# Human U2OS cell lipids (positive mode) 8 hours after dimerizer-induced PERK activation versus untreated

U2OS osteosarcoma cells carrying Dmr-PERK, a PERK kinase fused to a drug-inducible dimerization domain, were exposed to the dimerizer AP20187 for 8 hours and compared with untreated cells. Dimerization activates PERK, which phosphorylates eIF2α and triggers the integrated stress response on its own, without the other branches of ER stress signalling.

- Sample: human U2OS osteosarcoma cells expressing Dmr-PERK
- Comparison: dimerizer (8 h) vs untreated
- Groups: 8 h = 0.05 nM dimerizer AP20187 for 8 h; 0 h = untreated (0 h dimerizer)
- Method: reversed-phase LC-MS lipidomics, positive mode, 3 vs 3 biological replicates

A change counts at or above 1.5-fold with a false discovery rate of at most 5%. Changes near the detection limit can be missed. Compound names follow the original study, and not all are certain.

Of 607 compounds compared, 115 were higher and 11 lower in “8 h” than in “0 h”.

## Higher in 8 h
- CE 24:4; 4.2-fold, 3/3 agree
- CE 22:4; 4-fold, 3/3 agree
- CE 24:5; 3.7-fold, 3/3 agree
- CE 22:5; 3.4-fold, 3/3 agree
- TG 16:0_18:0_20:4; 3.3-fold, 3/3 agree
- TG 16:0_20:4_18:0; 3-fold, 3/3 agree
- TG 16:0_18:0_22:4; 2.9-fold, 3/3 agree
- TG 18:0_18:0_20:4; 2.9-fold, 3/3 agree
- CE 20:3; 2.8-fold, 3/3 agree
- TG 16:0_18:1_22:3; 2.7-fold, 3/3 agree
- TG 14:0_18:0_20:4; 2.7-fold, 3/3 agree
- TG 16:0_22:5_18:0; 2.6-fold, 3/3 agree
- TG 16:0_20:1_20:4; 2.6-fold, 3/3 agree
- TG 18:0_20:5_22:4; 2.6-fold, 3/3 agree
- TG 16:0_22:5_20:0; 2.6-fold, 3/3 agree
- TG 18:0_18:1_20:4; 2.6-fold, 3/3 agree
- TG 16:0_18:0_24:5; 2.6-fold, 3/3 agree
- TG 16:0_18:2_20:3; 2.5-fold, 3/3 agree
- TG 18:0_18:1_22:4; 2.5-fold, 3/3 agree
- TG 16:0_24:6_20:3; 2.5-fold, 3/3 agree
- TG 18:2_20:3_20:4; 2.4-fold, 3/3 agree
- TG 16:0_18:2_24:4; 2.4-fold, 3/3 agree
- TG 16:0_18:0_22:6; 2.3-fold, 3/3 agree
- TG 18:0_20:4_22:6; 2.3-fold, 3/3 agree
- TG 16:1_20:4_22:5; 2.3-fold, 3/3 agree
- TG 16:0_18:0_22:5; 2.3-fold, 3/3 agree
- TG 18:1_18:1_22:6; 2.3-fold, 3/3 agree
- TG 18:1_20:4_22:5; 2.3-fold, 3/3 agree
- TG 18:1_20:3_22:6; 2.3-fold, 3/3 agree
- TG 18:1_18:2_22:5; 2.3-fold, 3/3 agree
- TG 18:0_18:1_18:3; 2.2-fold, 3/3 agree
- TG 18:1_18:1_22:4; 2.2-fold, 3/3 agree
- TG 16:0_22:5_20:4; 2.2-fold, 3/3 agree
- TG 18:0_18:1_22:5; 2.2-fold, 3/3 agree
- TG 16:0_16:0_20:4; 2.2-fold, 3/3 agree
- TG 16:1_18:1_22:3; 2.2-fold, 3/3 agree
- TG 18:1_18:2_22:3; 2.2-fold, 3/3 agree
- TG 16:0_16:0_22:4; 2.2-fold, 3/3 agree
- TG 16:0_20:1_20:3; 2.2-fold, 3/3 agree
- TG 14:0_16:0_20:4; 2.2-fold, 3/3 agree
- TG 16:0_20:4_22:6; 2.2-fold, 3/3 agree
- TG 18:1_22:4_22:5; 2.2-fold, 3/3 agree
- TG 18:2_22:4_22:5; 2.2-fold, 3/3 agree
- TG 16:0_18:0_20:5; 2.1-fold, 3/3 agree
- TG 16:0_18:1_20:3; 2.1-fold, 3/3 agree
- TG 18:0_18:2_22:6; 2.1-fold, 3/3 agree
- TG 16:0_22:4_22:6; 2.1-fold, 3/3 agree
- TG 16:0_16:3_18:1; 2.1-fold, 3/3 agree
- TG 16:0_18:1_22:4; 2.1-fold, 3/3 agree
- TG 18:1_20:4_22:6; 2.1-fold, 3/3 agree
- TG 18:1_20:2_22:4; 2.1-fold, 3/3 agree
- TG 16:0_24:4_18:1; 2.1-fold, 3/3 agree
- TG 16:0_16:0_20:3; 2.1-fold, 3/3 agree
- TG 14:0_16:0_24:5; 2.1-fold, 3/3 agree
- TG 14:0_22:6_22:4; 2.1-fold, 3/3 agree
- CE 22:6; 2.1-fold, 3/3 agree
- TG 16:0_18:0_22:3; 2-fold, 3/3 agree
- TG 16:0_20:5_20:4; 2-fold, 3/3 agree
- TG 14:0_22:5_18:0; 2-fold, 3/3 agree
- TG 18:1_18:2_22:4; 2-fold, 3/3 agree
- TG 14:0_16:0_22:5; 2-fold, 3/3 agree
- TG 14:0_22:4_22:6; 2-fold, 3/3 agree
- TG 16:0_22:4_18:3; 2-fold, 3/3 agree
- TG 16:0_22:4_20:3; 2-fold, 3/3 agree
- TG 16:0_18:1_20:0; 1.9-fold, 3/3 agree
- TG 16:0_18:1_22:5; 1.9-fold, 3/3 agree
- TG 18:1_22:4_22:6; 1.9-fold, 3/3 agree
- TG 16:0_16:1_20:4; 1.9-fold, 3/3 agree
- TG 16:0_22:5_18:1; 1.9-fold, 3/3 agree
- TG 14:0_18:0_20:1; 1.9-fold, 3/3 agree
- TG 18:1_18:1_22:5; 1.9-fold, 3/3 agree
- TG 18:1_18:1_20:3; 1.9-fold, 3/3 agree
- TG 18:0_18:1_22:6; 1.9-fold, 3/3 agree
- TG 16:0_18:0_20:1; 1.9-fold, 3/3 agree
- TG 16:1_18:1_22:5; 1.9-fold, 3/3 agree
- TG 16:1_18:1_18:3; 1.9-fold, 3/3 agree
- TG 14:0_18:1_22:4; 1.9-fold, 3/3 agree
- TG 18:1_20:1_22:5; 1.9-fold, 3/3 agree
- TG 16:0_18:2_22:6; 1.9-fold, 3/3 agree
- TG 16:1_18:2_20:4; 1.8-fold, 3/3 agree
- TG 18:0_18:2_22:4; 1.8-fold, 3/3 agree
- TG 18:1_22:5_22:6; 1.8-fold, 3/3 agree
- TG 16:0_18:2_20:4; 1.8-fold, 3/3 agree
- TG 16:0_22:3_18:0; 1.8-fold, 3/3 agree
- TG 16:3_18:1_18:2; 1.8-fold, 3/3 agree
- TG 16:0_18:0_18:2; 1.8-fold, 3/3 agree
- TG 16:0_20:5_16:1; 1.8-fold, 3/3 agree
- TG 14:0_18:2_22:5; 1.8-fold, 3/3 agree
- TG 16:0_18:1_20:1; 1.8-fold, 3/3 agree
- Cer 19:1;O/15:1;O; 1.7-fold, 3/3 agree
- TG 16:0_20:4_22:4; 1.7-fold, 3/3 agree
- TG 16:0_20:1_18:1; 1.7-fold, 3/3 agree
- TG 16:0_18:1_18:2; 1.7-fold, 3/3 agree
- TG 16:0_18:2_18:1; 1.7-fold, 3/3 agree
- TG 16:1_18:1_18:2; 1.7-fold, 3/3 agree
- TG 14:0_18:0_22:6; 1.7-fold, 3/3 agree
- TG 16:1_18:0_16:0; 1.7-fold, 3/3 agree
- TG 16:0_16:3_16:1; 1.7-fold, 3/3 agree
- TG 14:0_18:1_20:3; 1.7-fold, 3/3 agree
- TG 14:0_20:4_16:1; 1.6-fold, 3/3 agree
- TG 18:1_20:3_20:4; 1.6-fold, 3/3 agree
- TG 14:0_22:4_16:0; 1.6-fold, 3/3 agree
- TG 16:0_18:0_18:1; 1.6-fold, 3/3 agree
- TG 18:1/18:1/18:2; 1.6-fold, 3/3 agree
- TG 16:1_18:0_18:2; 1.6-fold, 3/3 agree
- TG 16:0_18:2_20:2; 1.6-fold, 3/3 agree
- TG 16:0_22:6_16:0; 1.6-fold, 3/3 agree
- TG 16:0_14:0_20:0; 1.6-fold, 3/3 agree
- TG 16:0_16:0_22:6; 1.6-fold, 3/3 agree
- TG 16:0_18:1_22:6; 1.5-fold, 3/3 agree
- TG 12:1_22:0_22:0; 1.5-fold, 3/3 agree
- TG 16:0_22:6_18:1; 1.5-fold, 3/3 agree
- TG 16:0_18:2_16:1; 1.5-fold, 3/3 agree
- TG 18:0/16:0/16:0; 1.5-fold, 3/3 agree
- TG 16:0_16:1_22:5; 1.5-fold, 3/3 agree

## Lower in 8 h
- PE 14:0_16:0; 1.9-fold, 3/3 agree
- DG 22:6_18:0; 1.9-fold, 3/3 agree
- DG 18:0_20:5; 1.7-fold, 3/3 agree
- DG 16:0_22:5; 1.7-fold, 3/3 agree
- DG 20:4_18:1; 1.6-fold, 3/3 agree
- PC 37:6; 1.6-fold, 3/3 agree
- PE 16:1_18:1; 1.6-fold, 3/3 agree
- PC 42:1; 1.6-fold, 3/3 agree
- DG 16:0_20:4; 1.6-fold, 3/3 agree
- PC 30:2; 1.5-fold, 3/3 agree
- PG 18:1_16:0; 1.5-fold, 3/3 agree

Cholesteryl esters and triacylglycerols containing arachidonate, adrenate and other long polyunsaturated chains rise up to about fourfold. Several diacylglycerols with the same kinds of polyunsaturated chains fall, which fits diacylglycerol being used by DGAT enzymes to make triacylglycerol.